**Acidic and polar metabolites in stool from people without inflammatory bowel disease (HILIC negative mode)**

Stool was collected from adults without inflammatory bowel disease, who served as controls in a study of Crohn's disease and ulcerative colitis. The samples came from a US clinic and a Dutch home-collection cohort. Homogenized stool was analysed by HILIC–mass spectrometry in negative ion mode, which favours organic acids, bile acids, short- and medium-chain fatty acids and amino acids.

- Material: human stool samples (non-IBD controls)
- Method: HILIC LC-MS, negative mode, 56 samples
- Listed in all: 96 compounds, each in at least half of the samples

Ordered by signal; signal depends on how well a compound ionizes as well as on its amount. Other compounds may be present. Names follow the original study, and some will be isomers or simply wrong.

Leucine; Glutamic acid; Valine; Chenodeoxycholic acid or Deoxycholic acid; Phenylalanine; Lithocholic acid; Pentadecanoic acid; Malic acid; Xanthine; Aspartic acid; Ascorbic acid; Butyric acid or Isobutyric acid; Methionine; Tyrosine; Methylbutyric acid or Valeric acid or Isovaleric acid; Alanine; Hydrocinnamic acid; Hypoxanthine; Uracil; Threonine; 4-Pyridoxic acid; Citrulline; Hexanoic acid; 1,3,7-Trimethyluric acid; Orotic acid.
Proline; N-Acetylglutamic acid; Tryptophan; Serine; Propionic acid; Glutamine: found in 55 of 56; Thymine; Fumaric acid or Maleic acid: found in 55 of 56; Nicotinic acid; Glyceric acid; Uric acid; 3-Methyladipic acid or Pimelic acid: found in 54 of 56; Heptadecanoic acid; Quinic acid; 4-Hydroxybenzaldehyde; Levoglucosan: found in 55 of 56; Caprylic acid; Citric acid; Uridine; Phenyllactic acid: found in 52 of 56; Dihydroxybenzoic acid; Pseudouridine; Deoxyinosine: found in 55 of 56; Hexose; 2-Hydroxyglutaric acid.
2-Methylglutaric acid; Lactic acid; Azelaic acid; Phenylacetic acid; Homovanillic acid: found in 50 of 56; Cholic acid; 2-Hydroxy-3-methylpentanoic acid: found in 55 of 56; 2-Oxoisovaleric acid: found in 55 of 56; Adenine; Hydroxyisovaleric acid; 2-Aminobutyric acid; Erythronic acid; Inosine: found in 53 of 56; Histidine; Sebacic acid; Docosapentaenoic acid; Taurine; Oxalic acid: found in 54 of 56; N-Acetylalanine; Xylose: found in 55 of 56; 1,2,3,4-Tetrahydro-1-methyl-beta-carboline-3-carboxylic acid; Suberic acid; Malonic acid; Eicosapentaenoic acid: found in 44 of 56; Saccharin: found in 45 of 56.
Lactose: found in 55 of 56; 2-Hydroxybutyric acid; 4-Methylcatechol; Guanine: found in 53 of 56; Sorbitol; Salicylic acid: found in 53 of 56; Shikimic acid: found in 42 of 56; Catechol; Linoleoyl ethanolamide; Arginine; Asparagine: found in 44 of 56; Guanosine: found in 54 of 56; Imidazole lactic acid; 2-Oxoglutaric acid: found in 44 of 56; Ribitol; Taurodeoxycholic acid or Taurochenodeoxycholic acid: found in 54 of 56; Fucose; Tartaric acid: found in 50 of 56; Glycocholic acid: found in 52 of 56; Riboflavin: found in 55 of 56; Cystine: found in 43 of 56.

Branched-chain and other amino acids lead the list, alongside lithocholic acid and a signal that is either chenodeoxycholic or deoxycholic acid. Lithocholic and deoxycholic acid are secondary bile acids that colonic bacteria make from host primary bile acids. Short-chain fatty acids such as butyric (or isobutyric) and propionic acid, products of bacterial fermentation, are also present.